## Chlamydomonas reinhardtii Fe-assimilating protein 2 (FEA2) [A8IYA1]

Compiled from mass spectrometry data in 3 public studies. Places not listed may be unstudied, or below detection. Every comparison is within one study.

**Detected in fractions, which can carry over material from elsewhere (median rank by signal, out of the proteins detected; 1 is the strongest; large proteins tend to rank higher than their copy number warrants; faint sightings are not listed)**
cultured cells, culture medium [no. 27 of 690 (1 study)]
cultured cells, extracellular vesicles [no. 260 of 1400 (1 study)]

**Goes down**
cultures of Chlamydomonas reinhardtii low-starch strain CC-4325 sta1-1 grown in TAP medium | 0.2 M NaCl for 11 h vs onset of NaCl stress (0 h) | 1.4-fold (n=2)
cultures of Chlamydomonas reinhardtii low-starch strain CC-4325 sta1-1 grown in TAP medium | 0.2 M NaCl for 18 h vs onset of NaCl stress (0 h) | 1.6-fold (n=2)